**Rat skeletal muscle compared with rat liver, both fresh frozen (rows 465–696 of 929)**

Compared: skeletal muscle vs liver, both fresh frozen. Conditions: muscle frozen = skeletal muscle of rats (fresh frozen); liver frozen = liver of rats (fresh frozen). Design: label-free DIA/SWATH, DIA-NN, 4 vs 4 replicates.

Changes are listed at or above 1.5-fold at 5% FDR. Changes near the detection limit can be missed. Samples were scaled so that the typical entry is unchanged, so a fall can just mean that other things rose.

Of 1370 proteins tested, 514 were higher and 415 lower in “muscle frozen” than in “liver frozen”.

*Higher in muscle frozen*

| gene | description | fold | replicates agreeing |
| --- | --- | --- | --- |
| Mtfr1l | Mitochondrial fission regulator 1-like | 3.9x | 4/4 |
| Nudt2 | Bis(5'-nucleosyl)-tetraphosphatase [asymmetrical] | 3.9x | 4/4 |
| Afg1l | AFG1-like ATPase | 3.8x | 4/4 |
| Atp5pd | ATP synthase peripheral stalk subunit d, mitochondrial | 3.8x | 4/4 |
| Ppp1ca/Ppp1cb/Ppp1cc | Serine/threonine-protein phosphatase PP1-alpha catalytic subunit | 3.8x | 4/4 |
| Syn2 | Synapsin-2 | 3.8x | 2/2 |
| Cox7a2 | Cytochrome c oxidase subunit 7A2, mitochondrial | 3.8x | 4/4 |
| Bckdk | Branched-chain alpha-ketoacid dehydrogenase kinase | 3.8x | 3/3 |
| Map4 | Microtubule-associated protein 4 | 3.7x | 4/4 |
| Gnb1 | Guanine nucleotide-binding protein G(I)/G(S)/G(T) subunit beta-1 | 3.7x | 4/4 |
| Cbr1 | Carbonyl reductase [NADPH] 1 | 3.7x | 4/4 |
| Sirt5 | NAD-dependent protein deacylase sirtuin-5, mitochondrial | 3.7x | 2/2 |
| Tuba3a | Tubulin alpha-3 chain | 3.7x | 4/4 |
| Sdhb | Succinate dehydrogenase [ubiquinone] iron-sulfur subunit, mitochondrial | 3.6x | 4/4 |
| Lmna | Prelamin-A/C | 3.6x | 4/4 |
| Strn3 | Striatin-3 | 3.6x | 3/3 |
| Mapre3 | Microtubule-associated protein RP/EB family member 3 | 3.6x | 3/3 |
| Atp5pf | ATP synthase peripheral stalk subunit F6, mitochondrial | 3.6x | 4/4 |
| Ubac1 | Ubiquitin-associated domain-containing protein 1 | 3.5x | 4/4 |
| Akap1 | A-kinase anchor protein 1, mitochondrial | 3.5x | 4/4 |
| Lgals3 | Galectin-3 | 3.5x | 2/2 |
| Hspa13 | Heat shock 70 kDa protein 13 | 3.4x | 2/2 |
| Anxa1 | Annexin A1 | 3.4x | 4/4 |
| Dnm1l | Dynamin-1-like protein | 3.4x | 4/4 |
| Prkar2a | cAMP-dependent protein kinase type II-alpha regulatory subunit | 3.3x | 4/4 |
| Ago2 | Protein argonaute-2 | 3.3x | 4/4 |
| Cacna1s | Voltage-dependent L-type calcium channel subunit alpha-1S | 3.3x | 4/4 |
| Anxa4 | Annexin A4 | 3.3x | 4/4 |
| Tomm34 | Mitochondrial import receptor subunit TOM34 | 3.3x | 4/4 |
| Serpinh1 | Serpin H1 | 3.3x | 4/4 |
| Hsdl2 | Hydroxysteroid dehydrogenase-like protein 2 | 3.3x | 4/4 |
| Ola1 | Obg-like ATPase 1 | 3.3x | 4/4 |
| Fkbp1a | Peptidyl-prolyl cis-trans isomerase FKBP1A | 3.3x | 4/4 |
| Faah | Fatty-acid amide hydrolase 1 | 3.3x | 4/4 |
| Prkag1 | 5'-AMP-activated protein kinase subunit gamma-1 | 3.3x | 2/2 |
| Ndufaf4 | NADH dehydrogenase [ubiquinone] 1 alpha subcomplex assembly factor 4 | 3.3x | 4/4 |
| Rmdn1 | Regulator of microtubule dynamics protein 1 | 3.3x | 4/4 |
| Lancl1 | Glutathione S-transferase LANCL1 | 3.3x | 4/4 |
| Tubb2b | Tubulin beta-2B chain | 3.3x | 3/3 |
| Atp5f1b | ATP synthase F(1) complex catalytic subunit beta, mitochondrial | 3.2x | 4/4 |
| Nek7 | Serine/threonine-protein kinase Nek7 | 3.2x | 4/4 |
| Cisd1 | CDGSH iron-sulfur domain-containing protein 1 | 3.1x | 4/4 |
| Ppp2ca | Serine/threonine-protein phosphatase 2A catalytic subunit alpha isoform | 3.1x | 4/4 |
| Epn2 | Epsin-2 | 3.1x | 2/2 |
| H1-0 | Histone H1.0 | 3.1x | 4/4 |
| Fxr1 | RNA-binding protein FXR1 | 3.1x | 4/4 |
| Atad1 | Outer mitochondrial transmembrane helix translocase | 3.1x | 4/4 |
| Vapb | Vesicle-associated membrane protein-associated protein B | 3.1x | 4/4 |
| Anxa5 | Annexin A5 | 3.1x | 4/4 |
| Vim | Vimentin | 3.1x | 4/4 |
| RMISv2 | IS_protein | 3x | 4/4 |
| Pfkfb3/Pfkfb1/Pfkfb4/… | 6-phosphofructo-2-kinase/fructose-2,6-bisphosphatase 3 | 3x | 3/3 |
| Smc1a | Structural maintenance of chromosomes protein 1A | 3x | 4/4 |
| Atp5f1a | ATP synthase F(1) complex subunit alpha, mitochondrial | 3x | 4/4 |
| Dync1li1 | Cytoplasmic dynein 1 light intermediate chain 1 | 3x | 3/3 |
| Atp5f1d | ATP synthase F(1) complex subunit delta, mitochondrial | 3x | 4/4 |
| S100a11 | Protein S100-A11 | 3x | 4/4 |
| Slc25a11 | Mitochondrial 2-oxoglutarate/malate carrier protein | 3x | 4/4 |
| Tsg101 | Tumor susceptibility gene 101 protein | 3x | 3/3 |
| Snrnp200 | U5 small nuclear ribonucleoprotein 200 kDa helicase | 2.9x | 2/2 |
| Uchl3 | Ubiquitin carboxyl-terminal hydrolase isozyme L3 | 2.9x | 4/4 |
| Calm1/Calm2/Calm3 | Calmodulin-1 | 2.9x | 4/4 |
| Kif1b | Kinesin-like protein KIF1B | 2.9x | 3/3 |
| Myl9 | Myosin regulatory light polypeptide 9 | 2.9x | 3/3 |
| Hdhd2 | Haloacid dehalogenase-like hydrolase domain-containing protein 2 | 2.9x | 3/3 |
| Mt-atp8 | ATP synthase F(0) complex subunit 8 | 2.9x | 4/4 |
| Czib | CXXC motif containing zinc binding protein | 2.9x | 4/4 |
| Fam210a | Protein FAM210A | 2.9x | 4/4 |
| Atp5pb | ATP synthase peripheral stalk subunit b, mitochondrial | 2.9x | 4/4 |
| Gstp1 | Glutathione S-transferase P | 2.9x | 4/4 |
| Rad50 | DNA repair protein RAD50 | 2.9x | 4/4 |
| Mavs | Mitochondrial antiviral-signaling protein | 2.9x | 4/4 |
| Lzic | Protein LZIC | 2.9x | 4/4 |
| Pfkfb1 | 6-phosphofructo-2-kinase/fructose-2,6-bisphosphatase 1 | 2.9x | 4/4 |
| Abcb7 | Iron-sulfur clusters transporter ABCB7, mitochondrial | 2.8x | 2/2 |
| Mapkapk3 | MAP kinase-activated protein kinase 3 | 2.8x | 4/4 |
| Myo1c | Unconventional myosin-Ic | 2.8x | 4/4 |
| Stim1 | Stromal interaction molecule 1 | 2.8x | 4/4 |
| Uqcc2 | Ubiquinol-cytochrome-c reductase complex assembly factor 2 | 2.8x | 4/4 |
| Atp5po | ATP synthase peripheral stalk subunit OSCP, mitochondrial | 2.8x | 4/4 |
| Glo1 | Lactoylglutathione lyase | 2.8x | 4/4 |
| Ptgr2 | Prostaglandin reductase 2 | 2.8x | 4/4 |
| Uqcc3 | Ubiquinol-cytochrome-c reductase complex assembly factor 3 | 2.7x | 4/4 |
| Eif3j | Eukaryotic translation initiation factor 3 subunit J | 2.7x | 4/4 |
| Anxa6 | Annexin A6 | 2.7x | 4/4 |
| Pxn | Paxillin | 2.7x | 4/4 |
| Prkaca/Prkacb | cAMP-dependent protein kinase catalytic subunit alpha | 2.7x | 4/4 |
| Mapk14 | Mitogen-activated protein kinase 14 | 2.7x | 3/3 |
| Atp5mf | ATP synthase F(0) complex subunit f, mitochondrial | 2.7x | 4/4 |
| Prmt1 | Protein arginine N-methyltransferase 1 | 2.7x | 2/2 |
| Prdx3 | Thioredoxin-dependent peroxide reductase, mitochondrial | 2.7x | 4/4 |
| Eloc | Elongin-C | 2.6x | 4/4 |
| Rab21 | Ras-related protein Rab-21 | 2.6x | 4/4 |
| Kidins220 | Kinase D-interacting substrate of 220 kDa | 2.6x | 4/4 |
| Ubxn1 | UBX domain-containing protein 1 | 2.6x | 4/4 |
| Rala | Ras-related protein Ral-A | 2.6x | 3/3 |
| Dync1i2 | Cytoplasmic dynein 1 intermediate chain 2 | 2.6x | 4/4 |
| Impa1 | Inositol monophosphatase 1 | 2.6x | 4/4 |
| Tufm | Elongation factor Tu, mitochondrial | 2.6x | 4/4 |
| Atp5f1c | ATP synthase F(1) complex subunit gamma, mitochondrial | 2.6x | 4/4 |
| Basp1 | Brain acid soluble protein 1 | 2.5x | 2/2 |
| Plcd1 | 1-phosphatidylinositol 4,5-bisphosphate phosphodiesterase delta-1 | 2.5x | 4/4 |
| Slc27a1 | Long-chain fatty acid transport protein 1 | 2.5x | 3/3 |
| Dld | Dihydrolipoyl dehydrogenase, mitochondrial | 2.5x | 4/4 |
| Wdr1 | WD repeat-containing protein 1 | 2.5x | 4/4 |
| Nae1 | NEDD8-activating enzyme E1 regulatory subunit | 2.5x | 3/3 |
| Sdha | Succinate dehydrogenase [ubiquinone] flavoprotein subunit, mitochondrial | 2.5x | 4/4 |
| Coq6 | Ubiquinone biosynthesis monooxygenase COQ6, mitochondrial | 2.5x | 4/4 |
| Ckb | Creatine kinase B-type | 2.5x | 4/4 |
| Crk | Adapter molecule crk | 2.4x | 4/4 |
| Ciapin1 | Anamorsin | 2.4x | 3/3 |
| Atp2b1 | Plasma membrane calcium-transporting ATPase 1 | 2.4x | 3/3 |
| Snrpc | U1 small nuclear ribonucleoprotein C | 2.4x | 2/2 |
| Arl8b | ADP-ribosylation factor-like protein 8B | 2.4x | 4/4 |
| Prkar1a | cAMP-dependent protein kinase type I-alpha regulatory subunit | 2.4x | 4/4 |
| Pfdn2 | Prefoldin subunit 2 | 2.4x | 4/4 |

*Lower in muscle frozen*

| gene name | protein | fold | replicates agreeing |
| --- | --- | --- | --- |
| Pgam1 | Phosphoglycerate mutase 1 | 3x | 4/4 |
| Eif5b | Eukaryotic translation initiation factor 5B | 2.9x | 2/2 |
| Rpl23a | Large ribosomal subunit protein uL23 | 2.9x | 4/4 |
| Aars1 | Alanine--tRNA ligase, cytoplasmic | 2.9x | 4/4 |
| Tuba1c | Tubulin alpha-1C chain | 2.9x | 4/4 |
| Rpl10a | Large ribosomal subunit protein uL1 | 2.9x | 4/4 |
| Rpl4 | Large ribosomal subunit protein uL4 | 2.9x | 4/4 |
| Adh5 | Alcohol dehydrogenase class-3 | 2.9x | 4/4 |
| Bzw1 | eIF5-mimic protein 2 | 2.9x | 2/2 |
| Rps6 | Small ribosomal subunit protein eS6 | 2.9x | 4/4 |
| Rpl18 | Large ribosomal subunit protein eL18 | 2.9x | 4/4 |
| Hrg | Histidine-rich glycoprotein | 2.9x | 4/4 |
| Rps8 | Small ribosomal subunit protein eS8 | 2.8x | 4/4 |
| Dpysl4 | Dihydropyrimidinase-related protein 4 | 2.8x | 3/3 |
| Rpsa | Small ribosomal subunit protein uS2 | 2.8x | 4/4 |
| Vps26a | Vacuolar protein sorting-associated protein 26A | 2.8x | 3/3 |
| Fdx1 | Adrenodoxin, mitochondrial | 2.8x | 2/2 |
| Mthfd1 | C-1-tetrahydrofolate synthase, cytoplasmic | 2.8x | 4/4 |
| Rpl24 | Large ribosomal subunit protein eL24 | 2.8x | 4/4 |
| Uso1 | General vesicular transport factor p115 | 2.8x | 4/4 |
| Aco1 | Cytoplasmic aconitate hydratase | 2.8x | 4/4 |
| Rpl3 | Large ribosomal subunit protein uL3 | 2.8x | 4/4 |
| Hp | Haptoglobin | 2.8x | 4/4 |
| Pgrmc2 | Membrane-associated progesterone receptor component 2 | 2.8x | 2/2 |
| Rpl30 | Large ribosomal subunit protein eL30 | 2.8x | 4/4 |
| Rps11 | Small ribosomal subunit protein uS17 | 2.8x | 4/4 |
| Rps27l/Rps27 | Small ribosomal subunit protein eS27-like | 2.8x | 4/4 |
| Rpl15 | Large ribosomal subunit protein eL15 | 2.8x | 4/4 |
| Rpl12 | Large ribosomal subunit protein uL11 | 2.8x | 4/4 |
| Gorasp2 | Golgi reassembly-stacking protein 2 | 2.8x | 2/2 |
| Hbb | Hemoglobin subunit beta-1 | 2.7x | 4/4 |
| Ctsb | Cathepsin B | 2.7x | 4/4 |
| Arcn1 | Coatomer subunit delta | 2.7x | 4/4 |
| Rplp0 | Large ribosomal subunit protein uL10 | 2.7x | 4/4 |
| Rpl17 | Large ribosomal subunit protein uL22 | 2.7x | 4/4 |
| Cap1 | Adenylyl cyclase-associated protein 1 | 2.7x | 4/4 |
| Rpl36 | Large ribosomal subunit protein eL36 | 2.7x | 4/4 |
| As3mt | Arsenite methyltransferase | 2.7x | 3/3 |
| Rpl14 | Large ribosomal subunit protein eL14 | 2.7x | 4/4 |
| Rpl22 | Large ribosomal subunit protein eL22 | 2.7x | 4/4 |
| Actr3 | Actin-related protein 3 | 2.7x | 4/4 |
| Trim28 | Transcription intermediary factor 1-beta | 2.7x | 2/2 |
| Rpl28 | Large ribosomal subunit protein eL28 | 2.7x | 3/3 |
| Selenbp1 | Methanethiol oxidase | 2.6x | 4/4 |
| Hnrnpf | Heterogeneous nuclear ribonucleoprotein F | 2.6x | 2/2 |
| Arhgef11 | Rho guanine nucleotide exchange factor 11 | 2.6x | 2/2 |
| Rpl32 | Large ribosomal subunit protein eL32 | 2.6x | 4/4 |
| Rps4x | Small ribosomal subunit protein eS4 | 2.6x | 4/4 |
| Cd47 | Leukocyte surface antigen CD47 | 2.6x | 2/2 |
| A1bg | Alpha-1B-glycoprotein | 2.6x | 4/4 |
| Fn1 | Fibronectin | 2.6x | 4/4 |
| Rps3a | Small ribosomal subunit protein eS1 | 2.6x | 4/4 |
| Rpl13a | Large ribosomal subunit protein uL13 | 2.6x | 4/4 |
| Txndc12 | Thioredoxin domain-containing protein 12 | 2.6x | 3/3 |
| Fau | Small ribosomal subunit protein eS30 | 2.6x | 4/4 |
| Rplp2 | Large ribosomal subunit protein P2 | 2.6x | 4/4 |
| Rpl19 | Large ribosomal subunit protein eL19 | 2.6x | 4/4 |
| Rps14 | Small ribosomal subunit protein uS11 | 2.6x | 4/4 |
| Hagh | Hydroxyacylglutathione hydrolase, mitochondrial | 2.5x | 4/4 |
| Rab1A | Ras-related protein Rab-1A | 2.5x | 4/4 |
| Rps23 | Small ribosomal subunit protein uS12 | 2.5x | 4/4 |
| Nono | Non-POU domain-containing octamer-binding protein | 2.5x | 4/4 |
| B2m | Beta-2-microglobulin | 2.5x | 4/4 |
| Rpl27a | Large ribosomal subunit protein uL15 | 2.5x | 4/4 |
| Taldo1 | Transaldolase | 2.5x | 4/4 |
| Ufm1 | Ubiquitin-fold modifier 1 | 2.5x | 3/3 |
| Cald1 | Non-muscle caldesmon | 2.5x | 4/4 |
| Vps29 | Vacuolar protein sorting-associated protein 29 | 2.5x | 2/2 |
| Isoc1 | Isochorismatase domain-containing protein 1 | 2.5x | 3/3 |
| Hba1 | Hemoglobin subunit alpha-1/2 | 2.5x | 4/4 |
| Dstn | Destrin | 2.4x | 4/4 |
| Glul | Glutamine synthetase | 2.4x | 4/4 |
| Apoh | Beta-2-glycoprotein 1 | 2.4x | 4/4 |
| Rab6a | Ras-related protein Rab-6A | 2.4x | 2/2 |
| Rps2 | Small ribosomal subunit protein uS5 | 2.4x | 4/4 |
| Hprt1 | Hypoxanthine-guanine phosphoribosyltransferase | 2.4x | 4/4 |
| Ap1m1 | AP-1 complex subunit mu-1 | 2.4x | 2/2 |
| Ywhab | 14-3-3 protein beta/alpha | 2.4x | 4/4 |
| Rpl10 | Large ribosomal subunit protein uL16 | 2.4x | 4/4 |
| Rps10 | Small ribosomal subunit protein eS10 | 2.4x | 4/4 |
| Oxct1 | Succinyl-CoA:3-ketoacid coenzyme A transferase 1, mitochondrial | 2.4x | 4/4 |
| Rpl34 | Large ribosomal subunit protein eL34 | 2.4x | 4/4 |
| Mapk9 | Mitogen-activated protein kinase 9 | 2.4x | 2/2 |
| Spr | Sepiapterin reductase | 2.3x | 3/3 |
| P11517 | Hemoglobin subunit beta-2 | 2.3x | 4/4 |
| Ap2b1 | AP-2 complex subunit beta | 2.3x | 3/3 |
| Psmb4 | Proteasome subunit beta type-4 | 2.3x | 4/4 |
| Arf5 | ADP-ribosylation factor 5 | 2.3x | 3/3 |
| Tra2b | Transformer-2 protein homolog beta | 2.3x | 2/2 |
| Nln | Neurolysin, mitochondrial | 2.3x | 3/3 |
| Cndp2 | Cytosolic non-specific dipeptidase | 2.3x | 4/4 |
| Rpl11 | Large ribosomal subunit protein uL5 | 2.3x | 4/4 |
| Asah1 | Acid ceramidase | 2.3x | 2/2 |
| Hnrnpc | Heterogeneous nuclear ribonucleoprotein C | 2.3x | 4/4 |
| Hnrnpa2b1 | Heterogeneous nuclear ribonucleoproteins A2/B1 | 2.3x | 4/4 |
| Acsl1 | Long-chain-fatty-acid--CoA ligase 1 | 2.3x | 4/4 |
| Rpl5 | Large ribosomal subunit protein uL18 | 2.2x | 4/4 |
| Emc8 | ER membrane protein complex subunit 8 | 2.2x | 3/3 |
| Rps5 | Small ribosomal subunit protein uS7 | 2.2x | 4/4 |
| P08932 | T-kininogen 2 | 2.2x | 3/3 |
| Pabpc1 | Polyadenylate-binding protein 1 | 2.2x | 4/4 |
| Ap1b1/Ap2b1 | AP-1 complex subunit beta-1 | 2.2x | 2/2 |
| Lasp1 | LIM and SH3 domain protein 1 | 2.2x | 2/2 |
| Rps21 | Small ribosomal subunit protein eS21 | 2.2x | 4/4 |
| Psmb3 | Proteasome subunit beta type-3 | 2.2x | 3/3 |
| Hnrnpa3 | Heterogeneous nuclear ribonucleoprotein A3 | 2.2x | 4/4 |
| Hnrnpm | Heterogeneous nuclear ribonucleoprotein M | 2.2x | 4/4 |
| Cmbl | Carboxymethylenebutenolidase homolog | 2.2x | 4/4 |
| Rap1b | Ras-related protein Rap-1b | 2.2x | 4/4 |
| Rack1 | Small ribosomal subunit protein RACK1 | 2.2x | 4/4 |
| Akr7a2 | Aflatoxin B1 aldehyde reductase member 2 | 2.1x | 4/4 |
| Ncl | Nucleolin | 2.1x | 4/4 |
| Rab15 | Ras-related protein Rab-15 | 2.1x | 4/4 |
| Prdx6 | Peroxiredoxin-6 | 2.1x | 4/4 |
| Nucks1 | Nuclear ubiquitous casein and cyclin-dependent kinase substrate 1 | 2.1x | 4/4 |
| Gc | Vitamin D-binding protein | 2.1x | 4/4 |